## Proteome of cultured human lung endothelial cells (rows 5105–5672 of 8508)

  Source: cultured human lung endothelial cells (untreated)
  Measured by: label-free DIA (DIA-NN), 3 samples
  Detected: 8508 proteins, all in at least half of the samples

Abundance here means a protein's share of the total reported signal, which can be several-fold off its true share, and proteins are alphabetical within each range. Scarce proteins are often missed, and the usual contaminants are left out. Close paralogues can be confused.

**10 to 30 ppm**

| gene | accession |
| --- | --- |
| ABHD5 | Q8WTS1 |
| ADGRG6 | Q86SQ4 |
| AKAP1 | Q92667 |
| ALG12 | Q9BV10 |
| ALKBH6 | Q3KRA9 |
| ANKRD13A | Q8IZ07 |
| ANKRD52 | Q8NB46 |
| ANTXR2 | P58335 |
| AP3M2 | P53677 |
| APH1A | Q96BI3 |
| ARHGAP28 | Q9P2N2 |
| ARHGEF11 | O15085 |
| ARK2N | Q96B23 |
| ARL10 | Q8N8L6 |
| ASF1A | Q9Y294 |
| ATG16L1 | Q676U5 |
| ATG4A | Q8WYN0 |
| ATG9A | Q7Z3C6 |
| ATN1 | P54259 |
| BCL9L | Q86UU0 |
| BOLA1 | Q9Y3E2 |
| BPTF | Q12830 |
| BSCL2 | Q96G97 |
| C1GALT1 | Q9NS00 |
| C5orf22 | Q49AR2 |
| CAMSAP1 | Q5T5Y3 |
| CARD11 | Q9BXL7 |
| CBR4 | Q8N4T8 |
| CC2D1B | Q5T0F9 |
| CCDC9B | Q6ZUT6 |
| CD34 | P28906 |
| CD68 | P34810 |
| CHAC2 | Q8WUX2 |
| CKS1B | P61024 |
| CTSO | P43234 |
| CWC22 | Q9HCG8 |
| CYB561A3 | Q8NBI2 |
| DHRS7B | Q6IAN0 |
| DLC1 | Q96QB1 |
| DLGAP5 | Q15398 |
| DNAAF10 | Q96MX6 |
| DNLZ | Q5SXM8 |
| DNTTIP1 | Q9H147 |
| DOCK5 | Q9H7D0 |
| DPH5 | Q9H2P9 |
| DYM | Q7RTS9 |
| DYNLL2 | Q96FJ2 |
| EARS2 | Q5JPH6 |
| EHMT2 | Q96KQ7 |
| ELF2 | Q15723 |
| ELL | P55199 |
| EMCN | Q9ULC0 |
| EPB41L5 | Q9HCM4 |
| ERCC5 | P28715 |
| ERG28 | Q9UKR5 |
| ERI1 | Q8IV48 |
| EVA1A | Q9H8M9 |
| FAM174B | Q3ZCQ3 |
| FAM210A | Q96ND0 |
| FAM89A | Q96GI7 |
| FCHSD2 | O94868 |
| FGGY | Q96C11 |
| GATC | O43716 |
| GDAP1 | Q8TB36 |
| GEMIN2 | O14893 |
| GGT1 | P19440 |
| GNB1L | Q9BYB4 |
| GNPAT | O15228 |
| GPAT3 | Q53EU6 |
| GPATCH8 | Q9UKJ3 |
| GSTZ1 | O43708 |
| GTF2H4 | Q92759 |
| HDAC6 | Q9UBN7 |
| HIRA | P54198 |
| HLTF | Q14527 |
| HMGN2 | P05204 |
| HSP90AA5P | Q58FG0 |
| IFITM3 | Q01628 |
| IGF1R | P08069 |
| INTS12 | Q96CB8 |
| INTS14 | Q96SY0 |
| INTS7 | Q9NVH2 |
| IPO13 | O94829 |
| IRAK1 | P51617 |
| ITGA10 | O75578 |
| KANK2 | Q63ZY3 |
| KLHL5 | Q96PQ7 |
| KNL1 | Q8NG31 |
| KRIT1 | O00522 |
| KXD1 | Q9BQD3 |
| KYAT1 | Q16773 |
| LENG8 | Q96PV6 |
| LIMD2 | Q9BT23 |
| LRWD1 | Q9UFC0 |
| MAN1A1 | P33908 |
| MAPK7 | Q13164 |
| MBNL2 | Q5VZF2 |
| MED14 | O60244 |
| MEGF8 | Q7Z7M0 |
| METTL14 | Q9HCE5 |
| MFSD5 | Q6N075 |
| MGAT5 | Q09328 |
| MICALL2 | Q8IY33 |
| MIER1 | Q8N108 |
| MLH1 | P40692 |
| MRPL32 | Q9BYC8 |
| MSRB2 | Q9Y3D2 |
| MYORG | Q6NSJ0 |
| MZT1 | Q08AG7 |
| NAAA | Q02083 |
| NAT1 | P18440 |
| NBN | O60934 |
| NDUFAF5 | Q5TEU4 |
| NEGR1 | Q7Z3B1 |
| NFATC1 | O95644 |
| NFATC2 | Q13469 |
| NIF3L1 | Q9GZT8 |
| NOA1 | Q8NC60 |
| NUS1 | Q96E22 |
| ODR4 | Q5SWX8 |
| OXR1 | Q8N573 |
| PDE4D | Q08499 |
| PGS1 | Q32NB8 |
| PHF23 | Q9BUL5 |
| PIP4P2 | Q8N4L2 |
| PLA2G4A | P47712 |
| PLCB1 | Q9NQ66 |
| PLEKHG5 | O94827 |
| POLA2 | Q14181 |
| POLR1E | Q9GZS1 |
| POLR2J | P52435 |
| POLR3C | Q9BUI4 |
| PRCC | Q92733 |
| PRKAG2 | Q9UGJ0 |
| PRKCD | Q05655 |
| PRMT3 | O60678 |
| PRORP | O15091 |
| PTEN | P60484 |
| PTPRD | P23468 |
| PUS10 | Q3MIT2 |
| PXDC1 | Q5TGL8 |
| RAB43 | Q86YS6 |
| RAPGEF2 | Q9Y4G8 |
| RBM6 | P78332 |
| RCC1L | Q96I51 |
| RCE1 | Q9Y256 |
| RECK | O95980 |
| RFLNB | Q8N5W9 |
| RFX1 | P22670 |
| RHBDD2 | Q6NTF9 |
| RIMOC1 | A6NDU8 |
| RINT1 | Q6NUQ1 |
| RNASEH2A | O75792 |
| RNF123 | Q5XPI4 |
| RNF7 | Q9UBF6 |
| RPAP1 | Q9BWH6 |
| RPP14 | O95059 |
| RPP21 | Q9H633 |
| RTN4IP1 | Q8WWV3 |
| RUFY3 | Q7L099 |
| SBF1 | O95248 |
| SERINC3 | Q13530 |
| SESTD1 | Q86VW0 |
| SFSWAP | Q12872 |
| SH2B1 | Q9NRF2 |
| SIRPB1/SIRPA | O00241 |
| SLC25A52/SLC25A51 | Q3SY17 |
| SLC30A9 | Q6PML9 |
| SLC4A7 | Q9Y6M7 |
| SLC7A5 | Q01650 |
| SMG5 | Q9UPR3 |
| SNX15 | Q9NRS6 |
| ST3GAL1 | Q11201 |
| STK38L | Q9Y2H1 |
| STK4 | Q13043 |
| STX10 | O60499 |
| SUFU | Q9UMX1 |
| SUGP1 | Q8IWZ8 |
| TAB1 | Q15750 |
| TANGO2 | Q6ICL3 |
| TARBP2 | Q15633 |
| TBC1D10A | Q9BXI6 |
| TBC1D8 | O95759 |
| TBL1X/TBL1Y/TBL1XR1 | O60907 |
| TDG | Q13569 |
| TDP1 | Q9NUW8 |
| TDRKH | Q9Y2W6 |
| TEP1 | Q99973 |
| TFB2M | Q9H5Q4 |
| THUMPD3 | Q9BV44 |
| TLE3 | Q04726 |
| TMCO3 | Q6UWJ1 |
| TMEM160 | Q9NX00 |
| TMEM259 | Q4ZIN3 |
| TMEM41B | Q5BJD5 |
| TMEM63A | O94886 |
| TRAFD1 | O14545 |
| TRIM32 | Q13049 |
| TRPT1 | Q86TN4 |
| TSC22D2 | O75157 |
| TSEN34 | Q9BSV6 |
| TSPAN13 | O95857 |
| TSPAN18 | Q96SJ8 |
| TTC7B | Q86TV6 |
| UBE2F | Q969M7 |
| UBL7 | Q96S82 |
| UGGT2 | Q9NYU1 |
| UPF3B | Q9BZI7 |
| URI1 | O94763 |
| USP13 | Q92995 |
| USP27X/USP22 | A6NNY8 |
| USP28 | Q96RU2 |
| UXT | Q9UBK9 |
| VASH1 | Q7L8A9 |
| VMA22 | Q96NT0 |
| WARS2 | Q9UGM6 |
| WASF1 | Q92558 |
| WDR13 | Q9H1Z4 |
| WDR54 | Q9H977 |
| WDR91 | A4D1P6 |
| WDTC1 | Q8N5D0 |
| ZCCHC17 | Q9NP64 |
| ZCCHC3 | Q9NUD5 |
| ZDHHC21 | Q8IVQ6 |
| ZFYVE16 | Q7Z3T8 |
| ZMYM3 | Q14202 |
| ZNF148 | Q9UQR1 |
| ZNF687 | Q8N1G0 |

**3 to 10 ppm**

| symbol | accession |
| --- | --- |
| AAR2 | Q9Y312 |
| ABHD17B | Q5VST6 |
| ACBD5 | Q5T8D3 |
| ADARB1 | P78563 |
| ADGRG1 | Q9Y653 |
| AFF4 | Q9UHB7 |
| AGTRAP | Q6RW13 |
| AKR1C3 | P42330 |
| AKT2 | P31751 |
| AKT3 | Q9Y243 |
| ALG3 | Q92685 |
| ANAPC16 | Q96DE5 |
| ANKMY2 | Q8IV38 |
| ANKRD13D | Q6ZTN6 |
| AP4S1 | Q9Y587 |
| APOL1 | O14791 |
| ARAF | P10398 |
| ARHGAP10 | A1A4S6 |
| ARHGAP5 | Q13017 |
| ARIH2 | O95376 |
| ASDURF | L0R819 |
| ASPM | Q8IZT6 |
| ATP11A | P98196 |
| ATPAF1 | Q5TC12 |
| BBX | Q8WY36 |
| BCAR3 | O75815 |
| BST2 | Q10589 |
| C19orf12 | Q9NSK7 |
| C1orf198 | Q9H425 |
| C2CD2 | Q9Y426 |
| C5orf24 | Q7Z6I8 |
| C6orf47 | O95873 |
| CAND2 | O75155 |
| CAPN5 | O15484 |
| CAPN7 | Q9Y6W3 |
| CCDC127 | Q96BQ5 |
| CCDC167 | Q9P0B6 |
| CCM2 | Q9BSQ5 |
| CCNA2 | P20248 |
| CCNH | P51946 |
| CDCP1 | Q9H5V8 |
| CDK12 | Q9NYV4 |
| CDK16 | Q00536 |
| CDK19 | Q9BWU1 |
| CDKAL1 | Q5VV42 |
| CDKN2AIPNL | Q96HQ2 |
| CDKN2C | P42773 |
| CDS2 | O95674 |
| CFI | P05156 |
| CHPT1 | Q8WUD6 |
| CIC | Q96RK0 |
| CLK3 | P49761 |
| COPRS | Q9NQ92 |
| CREG1 | O75629 |
| CROCC | Q5TZA2 |
| CROT | Q9UKG9 |
| CTDNEP1 | O95476 |
| CTDSPL2 | Q05D32 |
| CTSH | P09668 |
| CYLD | Q9NQC7 |
| CYSTM1 | Q9H1C7 |
| CYTH1 | Q15438 |
| CYTH2 | Q99418 |
| DAAM1 | Q9Y4D1 |
| DCAF5 | Q96JK2 |
| DGCR6L | Q9BY27 |
| DGKZ | Q13574 |
| DGLUCY | Q7Z3D6 |
| DHRSX | Q8N5I4 |
| DHX33 | Q9H6R0 |
| DICER1 | Q9UPY3 |
| DMAC2L | Q99766 |
| DMTN | Q08495 |
| DPH1 | Q9BZG8 |
| DTNB/DTNA | O60941 |
| DTX3L | Q8TDB6 |
| DUS2 | Q9NX74 |
| E2F4 | Q16254 |
| EFCAB14 | O75071 |
| EFR3A | Q14156 |
| ELK3 | P41970 |
| ELOA | Q14241 |
| ELP4 | Q96EB1 |
| EML2 | O95834 |
| EPHA4 | P54764 |
| ERCC6L | Q2NKX8 |
| ESF1 | Q9H501 |
| F2R | P25116 |
| FAM133B | Q5BKY9 |
| FAM168A | Q92567 |
| FAM177A1 | Q8N128 |
| FAM20B | O75063 |
| FAM234A | Q9H0X4 |
| FASTKD2 | Q9NYY8 |
| FBXO38 | Q6PIJ6 |
| FBXO44 | Q9H4M3 |
| FCHSD1 | Q86WN1 |
| FECH | P22830 |
| FES | P07332 |
| FOXP1 | Q9H334 |
| FRMD6 | Q96NE9 |
| FURIN | P09958 |
| GABPB1 | Q06547 |
| GDAP2 | Q9NXN4 |
| GEMIN6 | Q8WXD5 |
| GEMIN7 | Q9H840 |
| GFM2 | Q969S9 |
| GGA2 | Q9UJY4 |
| GIPC2 | Q8TF65 |
| GK | P32189 |
| GMIP | Q9P107 |
| GNE | Q9Y223 |
| GPAT4 | Q86UL3 |
| GTF2H1 | P32780 |
| GTPBP6 | O43824 |
| HAUS5 | O94927 |
| HDAC3 | O15379 |
| HEATR5B | Q9P2D3 |
| HECTD4 | Q9Y4D8 |
| HEXIM1 | O94992 |
| HIF1AN | Q9NWT6 |
| HOPX | Q9BPY8 |
| HPSE | Q9Y251 |
| HSCB | Q8IWL3 |
| INIP | Q9NRY2 |
| INO80E | Q8NBZ0 |
| INPP4A | Q96PE3 |
| INTS15 | Q96N11 |
| INTS6L/INTS6 | Q5JSJ4 |
| IQSEC1 | Q6DN90 |
| ISCA2 | Q86U28 |
| IVNS1ABP | Q9Y6Y0 |
| KANK1 | Q14678 |
| KCMF1 | Q9P0J7 |
| KCNAB2 | Q13303 |
| KDM5B | Q9UGL1 |
| KIAA0319L | Q8IZA0 |
| KLHL25 | Q9H0H3 |
| KTI12 | Q96EK9 |
| LPCAT3 | Q6P1A2 |
| LRCH4 | O75427 |
| LRIF1 | Q5T3J3 |
| LRP1 | Q07954 |
| LZTR1 | Q8N653 |
| MALSU1 | Q96EH3 |
| MARK3 | P27448 |
| MCCC1 | Q96RQ3 |
| MCL1 | Q07820 |
| MCOLN1 | Q9GZU1 |
| MCUB | Q9NWR8 |
| MED12 | Q93074 |
| MED20 | Q9H944 |
| MFN1 | Q8IWA4 |
| MGRN1 | O60291 |
| MIOS | Q9NXC5 |
| MLF2 | Q15773 |
| MMP15 | P51511 |
| MNAT1 | P51948 |
| MON1A | Q86VX9 |
| MON1B | Q7L1V2 |
| MOSPD2 | Q8NHP6 |
| MRPS14 | O60783 |
| MRPS18C | Q9Y3D5 |
| MRTFB | Q9ULH7 |
| MSANTD2 | Q6P1R3 |
| MTA3 | Q9BTC8 |
| MTIF3 | Q9H2K0 |
| MTMR10 | Q9NXD2 |
| MTMR14 | Q8NCE2 |
| MX1 | P20591 |
| NAA38 | Q9BRA0 |
| NCKIPSD | Q9NZQ3 |
| NCOA3 | Q9Y6Q9 |
| NDUFV3 | P56181 |
| NFATC2IP | Q8NCF5 |
| NID2 | Q14112 |
| NLRP1 | Q9C000 |
| NME6 | O75414 |
| NMNAT1 | Q9HAN9 |
| NRGN | Q92686 |
| NT5DC3 | Q86UY8 |
| NUB1 | Q9Y5A7 |
| NUDT1 | P36639 |
| OSBPL11 | Q9BXB4 |
| OSBPL1A | Q9BXW6 |
| PARD3 | Q8TEW0 |
| PARP9 | Q8IXQ6 |
| PCF11 | O94913 |
| PCMTD1 | Q96MG8 |
| PDCD2L | Q9BRP1 |
| PDE3A | Q14432 |
| PDE8A | O60658 |
| PDZD11 | Q5EBL8 |
| PEX3 | P56589 |
| PHACTR2 | O75167 |
| PHACTR4 | Q8IZ21 |
| PHLDA2 | Q53GA4 |
| PI4KB | Q9UBF8 |
| PIK3C2B | O00750 |
| PISD | Q9UG56 |
| PKD2 | Q13563 |
| PLXNA3 | P51805 |
| PNMA1 | Q8ND90 |
| PNMA2 | Q9UL42 |
| POLA1 | P09884 |
| POLB | P06746 |
| POLG2 | Q9UHN1 |
| POLR3F | Q9H1D9 |
| POTEJ | P0CG39 |
| PPIAL4C/PPIAL4G | A0A0B4J2A2 |
| PPP2R5B | Q15173 |
| PPP3CB | P16298 |
| PROSER2 | Q86WR7 |
| PRPF39 | Q86UA1 |
| PRR14 | Q9BWN1 |
| PSMG4 | Q5JS54 |
| PTP4A2 | Q12974 |
| PTPMT1 | Q8WUK0 |
| RAB24 | Q969Q5 |
| RAB27B/RAB27A | O00194 |
| RAB2B | Q8WUD1 |
| RAB31 | Q13636 |
| RALBP1 | Q15311 |
| RASAL2 | Q9UJF2 |
| RCOR1 | Q9UKL0 |
| RGS3 | P49796 |
| RHBDF1 | Q96CC6 |
| RIN1 | Q13671 |
| RIOK2 | Q9BVS4 |
| RNF166 | Q96A37 |
| RNF167 | Q9H6Y7 |
| RNF25 | Q96BH1 |
| ROBO1 | Q9Y6N7 |
| ROR1 | Q01973 |
| RREB1 | Q92766 |
| RRM2 | P31350 |
| RWDD1 | Q9H446 |
| SAMD1 | Q6SPF0 |
| SAMD4B | Q5PRF9 |
| SCD | O00767 |
| SDHAF2 | Q9NX18 |
| SEL1L3 | Q68CR1 |
| SETD1A | O15047 |
| SFXN2 | Q96NB2 |
| SH3PXD2A | Q5TCZ1 |
| SHARPIN | Q9H0F6 |
| SIGIRR | Q6IA17 |
| SIL1 | Q9H173 |
| SIRT3 | Q9NTG7 |
| SIRT6 | Q8N6T7 |
| SLC1A1 | P43005 |
| SLC2A6 | Q9UGQ3 |
| SLC30A6 | Q6NXT4 |
| SLC38A2 | Q96QD8 |
| SLC6A6 | P31641 |
| SMAD5 | Q99717 |
| SMARCD1 | Q96GM5 |
| SMG7 | Q92540 |
| SNX11 | Q9Y5W9 |
| SPEN | Q96T58 |
| SPIN1 | Q9Y657 |
| SSBP3 | Q9BWW4 |
| STK11 | Q15831 |
| STK17A | Q9UEE5 |
| STON1 | Q9Y6Q2 |
| STS | P08842 |
| STX18 | Q9P2W9 |
| TAB2 | Q9NYJ8 |
| TAF10 | Q12962 |
| TAF6L | Q9Y6J9 |
| TAF7 | Q15545 |
| TAF9/TAF9B | Q16594 |
| TARS2 | Q9BW92 |
| TASOR | Q9UK61 |
| TATDN3 | Q17R31 |
| TBC1D20 | Q96BZ9 |
| TCTN3 | Q6NUS6 |
| TDRD7 | Q8NHU6 |
| TERF2 | Q15554 |
| THADA | Q6YHU6 |
| THBD | P07204 |
| THTPA | Q9BU02 |
| TIMM17B | O60830 |
| TIMM21 | Q9BVV7 |
| TM7SF2 | O76062 |
| TMEM120A | Q9BXJ8 |
| TMEM131 | Q92545 |
| TMEM132A | Q24JP5 |
| TMEM209 | Q96SK2 |
| TMEM231 | Q9H6L2 |
| TMEM87B | Q96K49 |
| TMLHE | Q9NVH6 |
| TMPPE | Q6ZT21 |
| TNFAIP3 | P21580 |
| TNFRSF10D | Q9UBN6 |
| TNRC6B | Q9UPQ9 |
| TNS2 | Q63HR2 |
| TOX2 | Q96NM4 |
| TPBG | Q13641 |
| TRAF2 | Q12933 |
| TRAPPC2/TRAPPC2B | P0DI81 |
| TRAPPC9 | Q96Q05 |
| TRMU | O75648 |
| TRPC4AP | Q8TEL6 |
| TSEN15 | Q8WW01 |
| TSKU | Q8WUA8 |
| TTC14 | Q96N46 |
| TTC17 | Q96AE7 |
| TTC5 | Q8N0Z6 |
| TTI2 | Q6NXR4 |
| TTL | Q8NG68 |
| UBE2T | Q9NPD8 |
| UBIAD1 | Q9Y5Z9 |
| UBP1 | Q9NZI7 |
| UBR2 | Q8IWV8 |
| UNG | P13051 |
| UQCC1 | Q9NVA1 |
| USP11 | P51784 |
| USP16 | Q9Y5T5 |
| USP40 | Q9NVE5 |
| VWA8 | A3KMH1 |
| WAPL | Q7Z5K2 |
| WBP4 | O75554 |
| WDFY3 | Q8IZQ1 |
| WDHD1 | O75717 |
| WDR45B | Q5MNZ6 |
| WDR81 | Q562E7 |
| WIZ | O95785 |
| YIPF6 | Q96EC8 |
| ZBTB8OS | Q8IWT0 |
| ZC3H13 | Q5T200 |
| ZFAND2B | Q8WV99 |
| ZFAND6 | Q6FIF0 |
| ZFP36L1 | Q07352 |
| ZMIZ1 | Q9ULJ6 |
| ZNF330 | Q9Y3S2 |
| ZNF618 | Q5T7W0 |
| ZNFX1 | Q9P2E3 |
| ZSWIM8 | A7E2V4 |
| ZWILCH | Q9H900 |